Title: Protein abundance in human MDA-MB-231 breast cancer cells, parental and GIV-knockout [1-375 of 4133]

MDA-MB-231 is a triple-negative, mesenchymal-like human breast cancer cell line. This profile pools parental cells with cells in which GIV (Girdin, CCDC88A) was knocked out by CRISPR. GIV is a Golgi-associated scaffold that supports secretion of growth factors and sensing of those factors by the same cell. Both lines were kept in medium with either 0% or 10% serum for 16 hours before harvest, and the whole-cell proteome was measured with isobaric tags.

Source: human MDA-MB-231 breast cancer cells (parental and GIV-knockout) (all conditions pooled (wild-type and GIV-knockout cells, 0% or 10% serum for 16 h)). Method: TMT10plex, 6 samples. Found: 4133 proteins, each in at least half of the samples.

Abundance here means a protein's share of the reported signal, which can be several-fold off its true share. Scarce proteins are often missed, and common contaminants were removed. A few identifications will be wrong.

1. VIM; 9.3%
2. HSPA5; 2.6%
3. AHNAK; 2.3%
4. HSPD1; 1.3%
5. ENO1; 1.3%
6. CALR; 0.83%
7. HNRNPA2B1; 0.79%
8. GAPDH; 0.75%
9. HSP90B1; 0.75%
10. NPM1; 0.71%
11. KRT8; 0.7%
12. HSPA8; 0.56%
13. H2BC4; 0.51%
14. MYH9; 0.48%
15. FLNA; 0.46%
16. EEF1A1; 0.43%
17. HSPA9; 0.43%
18. HSPE1; 0.39%
19. PPIA; 0.39%
20. HNRNPC; 0.38%
21. HMGN2; 0.38%
22. ACTN4; 0.37%
23. KRT18; 0.34%
24. LGALS1; 0.34%
25. HNRNPU; 0.34%
26. MDH2; 0.33%
27. CANX; 0.33%
28. PGK1; 0.33%
29. PDIA3; 0.32%
30. ATP5F1B; 0.31%
31. HSP90AA1; 0.31%
32. VCP; 0.31%
33. ATP5F1A; 0.3%
34. ANXA2; 0.29%
35. LMNB1; 0.28%
36. HNRNPM; 0.27%
37. MSN; 0.27%
38. VDAC1; 0.26%
39. HSP90AB1; 0.26%
40. SFPQ; 0.25%
41. TLN1; 0.25%
42. LDHA; 0.24%
43. SPTBN1; 0.24%
44. HMGA1; 0.24%
45. PLEC; 0.24%
46. HYOU1; 0.23%
47. PFN1; 0.23%
48. PPIB; 0.23%
49. MYOF; 0.23%
50. NONO; 0.22%
51. DYNC1H1; 0.22%
52. LRPPRC; 0.21%
53. HNRNPA3; 0.21%
54. PRKDC; 0.21%
55. C1QBP; 0.21%
56. ACAT1; 0.2%
57. KRT7; 0.2%
58. ANXA5; 0.2%
59. EEF2; 0.2%
60. LMNB2; 0.19%
61. HNRNPA1; 0.19%
62. HNRNPK; 0.19%
63. IMMT; 0.18%
64. RCN1; 0.18%
65. MATR3; 0.18%
66. KTN1; 0.18%
67. PDIA4; 0.17%
68. FASN; 0.17%
69. CLTC; 0.17%
70. TPI1; 0.17%
71. RPS3A; 0.17%
72. BASP1; 0.17%
73. RPS9; 0.16%
74. TKT; 0.16%
75. VDAC2; 0.16%
76. VCL; 0.16%
77. NOLC1; 0.16%
78. ALDOA; 0.15%
79. IQGAP1; 0.15%
80. MKI67; 0.15%
81. CTSD; 0.15%
82. TRA2B; 0.15%
83. HNRNPAB; 0.15%
84. PARP1; 0.15%
85. RPLP2; 0.15%
86. XRCC6; 0.15%
87. SF3B2; 0.15%
88. SLC25A5; 0.14%
89. RBMX; 0.14%
90. SERPINH1; 0.14%
91. PRKCSH; 0.14%
92. DDX21; 0.14%
93. GLUD1; 0.14%
94. FLNC; 0.14%
95. TOP1; 0.14%
96. PRDX1; 0.14%
97. OAT; 0.14%
98. STIP1; 0.13%
99. WDR1; 0.13%
100. PRDX3; 0.13%
101. RPL5; 0.13%
102. RPL3; 0.13%
103. SCP2; 0.13%
104. TUBB; 0.13%
105. MMP1; 0.13%
106. TPR; 0.13%
107. TUFM; 0.13%
108. CALU; 0.13%
109. UBA1; 0.12%
110. RPN1; 0.12%
111. CCT8; 0.12%
112. CALM3; 0.12%
113. EPRS1; 0.12%
114. RRBP1; 0.12%
115. DDX5; 0.12%
116. CKAP4; 0.12%
117. RPS19; 0.12%
118. RPS3; 0.12%
119. RPS4X; 0.12%
120. SRSF1; 0.12%
121. SERBP1; 0.12%
122. MAP4; 0.12%
123. THRAP3; 0.12%
124. EZR; 0.11%
125. ILF3; 0.11%
126. RPL8; 0.11%
127. CAVIN1; 0.11%
128. DEK; 0.11%
129. SHMT2; 0.11%
130. DLD; 0.11%
131. SSB; 0.11%
132. GARS1; 0.11%
133. MACROH2A1; 0.11%
134. H4C1; 0.11%
135. ANXA1; 0.11%
136. CCT3; 0.11%
137. ACLY; 0.11%
138. ANXA6; 0.11%
139. FBL; 0.11%
140. CCT4; 0.11%
141. CFL1; 0.11%
142. DHX9; 0.11%
143. RACK1; 0.11%
144. PHB2; 0.1%
145. YWHAZ; 0.1%
146. RSL1D1; 0.1%
147. HSPA4; 0.1%
148. TFRC; 0.1%
149. VAPA; 0.1%
150. EEF1G; 0.1%
151. PDIA6; 0.1%
152. CCT5; 0.099%
153. LONP1; 0.098%
154. EIF3A; 0.097%
155. MARCKS; 0.097%
156. RPS8; 0.097%
157. ILF2; 0.097%
158. XRCC5; 0.097%
159. RPS2; 0.096%
160. DLAT; 0.096%
161. HADHA; 0.096%
162. GOT2; 0.096%
163. SND1; 0.096%
164. PHB1; 0.095%
165. UQCRC2; 0.095%
166. TXNDC5; 0.094%
167. HMGB1; 0.093%
168. RPL4; 0.092%
169. NME1-NME2; 0.092%
170. FH; 0.092%
171. HNRNPR; 0.091%
172. CAP1; 0.09%
173. CPS1; 0.09%
174. STOML2; 0.09%
175. RPL23; 0.089%
176. NOP56; 0.089%
177. YWHAE; 0.088%
178. EEF1B2; 0.088%
179. LDHB; 0.088%
180. NAMPT; 0.088%
181. NOP2; 0.085%
182. KPNB1; 0.085%
183. SF3A1; 0.085%
184. NUMA1; 0.084%
185. DLST; 0.084%
186. TXN; 0.084%
187. SSBP1; 0.084%
188. BCLAF1; 0.083%
189. HSD17B4; 0.082%
190. RPL7; 0.082%
191. RPS6; 0.082%
192. TIMM44; 0.082%
193. CLTA; 0.082%
194. CD44; 0.082%
195. HNRNPH3; 0.081%
196. TARS1; 0.081%
197. DDX3X; 0.081%
198. RPL27; 0.081%
199. HSPB1; 0.081%
200. EIF4A1; 0.08%
201. DDX46; 0.08%
202. SMC3; 0.08%
203. RPL7A; 0.08%
204. PCNA; 0.08%
205. MTHFD1; 0.079%
206. TCP1; 0.079%
207. SOD2; 0.079%
208. ACO2; 0.079%
209. HNRNPDL; 0.079%
210. GCN1; 0.078%
211. ACADVL; 0.078%
212. PPA1; 0.078%
213. RPL17; 0.078%
214. CS; 0.078%
215. HSPA1B; 0.077%
216. PSMC2; 0.077%
217. EIF5B; 0.077%
218. SMC1A; 0.077%
219. SNRNP200; 0.077%
220. ITGB1; 0.076%
221. HADH; 0.076%
222. CCT2; 0.076%
223. TGM2; 0.075%
224. RAN; 0.075%
225. P4HA1; 0.075%
226. SNRNP70; 0.075%
227. FKBP4; 0.075%
228. PRPF8; 0.075%
229. SF3B1; 0.075%
230. PDCD6IP; 0.074%
231. PGAM1; 0.074%
232. CORO1C; 0.074%
233. CACYBP; 0.074%
234. TRAP1; 0.073%
235. CLIC1; 0.072%
236. ATP1A1; 0.072%
237. YARS1; 0.072%
238. AHNAK2; 0.072%
239. PDHA1; 0.071%
240. SLC25A24; 0.071%
241. CCT6A; 0.071%
242. MAP1B; 0.071%
243. HNRNPF; 0.07%
244. SLC3A2; 0.069%
245. BCAP31; 0.069%
246. HDLBP; 0.069%
247. RPL21; 0.069%
248. LASP1; 0.069%
249. RPSA; 0.069%
250. IARS1; 0.069%
251. MYBBP1A; 0.069%
252. CCT7; 0.068%
253. RBM14; 0.068%
254. DDB1; 0.068%
255. CSE1L; 0.068%
256. KRT19; 0.068%
257. PSPC1; 0.068%
258. PA2G4; 0.068%
259. HNRNPUL2; 0.067%
260. COPA; 0.067%
261. PRDX2; 0.067%
262. LAP3; 0.067%
263. SRRT; 0.067%
264. SSRP1; 0.066%
265. PSMD2; 0.066%
266. HSD17B10; 0.066%
267. RUVBL2; 0.066%
268. MDH1; 0.066%
269. CBX3; 0.066%
270. PSMC1; 0.066%
271. ITGA3; 0.065%
272. DDX27; 0.065%
273. PKM; 0.065%
274. CCN1; 0.065%
275. DHX15; 0.065%
276. EIF4B; 0.065%
277. HADHB; 0.065%
278. FUS; 0.065%
279. EIF2S1; 0.065%
280. SDHA; 0.065%
281. COPB1; 0.064%
282. EIF2S2; 0.064%
283. HNRNPA0; 0.063%
284. ARHGDIA; 0.063%
285. HK1; 0.063%
286. RPL6; 0.063%
287. EFTUD2; 0.063%
288. PUF60; 0.063%
289. DARS1; 0.062%
290. IMPDH2; 0.062%
291. HSPH1; 0.062%
292. SUPT16H; 0.062%
293. FUBP3; 0.062%
294. DECR1; 0.062%
295. PSMC4; 0.061%
296. GPI; 0.061%
297. PABPN1; 0.061%
298. UQCRFS1; 0.061%
299. PLS3; 0.061%
300. SRSF9; 0.061%
301. EIF2S3; 0.06%
302. SOD1; 0.06%
303. NNT; 0.06%
304. CAT; 0.06%
305. EEF1D; 0.06%
306. HP1BP3; 0.059%
307. ALDH18A1; 0.059%
308. RPL11; 0.059%
309. SF3A3; 0.059%
310. NT5E; 0.059%
311. TOMM70; 0.059%
312. ETFB; 0.059%
313. OGDH; 0.059%
314. RPL28; 0.058%
315. AARS1; 0.058%
316. RPS7; 0.058%
317. VARS1; 0.058%
318. GTF2I; 0.058%
319. RPS11; 0.057%
320. GSN; 0.057%
321. H2AZ2; 0.057%
322. COLGALT1; 0.057%
323. EIF4A3; 0.057%
324. PRMT1; 0.057%
325. SET; 0.057%
326. VDAC3; 0.057%
327. NPEPPS; 0.057%
328. ATP2A2; 0.057%
329. ARCN1; 0.056%
330. HSD17B12; 0.056%
331. LMO7; 0.056%
332. AHCY; 0.056%
333. SAP18; 0.056%
334. RARS1; 0.056%
335. PSMC5; 0.056%
336. PTMA; 0.056%
337. RPL9; 0.056%
338. RPL35A; 0.056%
339. HEXB; 0.055%
340. SRSF7; 0.055%
341. PSIP1; 0.055%
342. PNN; 0.054%
343. ERP29; 0.054%
344. NUDC; 0.054%
345. GDI2; 0.054%
346. H1-0; 0.054%
347. EBNA1BP2; 0.053%
348. EIF3C; 0.053%
349. PDHB; 0.053%
350. ARPC2; 0.053%
351. ANXA3; 0.052%
352. PEBP1; 0.052%
353. HLA-A; 0.052%
354. EHD1; 0.052%
355. KHSRP; 0.052%
356. EIF4G2; 0.052%
357. TOP2A; 0.052%
358. SRSF3; 0.051%
359. HNRNPUL1; 0.051%
360. SQOR; 0.051%
361. HINT1; 0.051%
362. ERO1A; 0.051%
363. OLA1; 0.051%
364. ECHS1; 0.051%
365. PRPF19; 0.051%
366. CSDE1; 0.05%
367. SRRM2; 0.05%
368. PPP2R1A; 0.05%
369. AFG3L2; 0.05%
370. ATP5F1C; 0.05%
371. PGM1; 0.05%
372. PARK7; 0.05%
373. SDHB; 0.05%
374. PRDX6; 0.05%
375. SNW1; 0.05%

Vimentin stands well above every other protein, which fits the mesenchymal character of this line. Endoplasmic reticulum chaperones (BiP, calreticulin, endoplasmin, calnexin, PDIA3) and glycolytic enzymes make up much of the rest of the top. Keratins 8 and 18 are also detected, and the line is known to keep some simple-epithelial keratin despite its mesenchymal phenotype.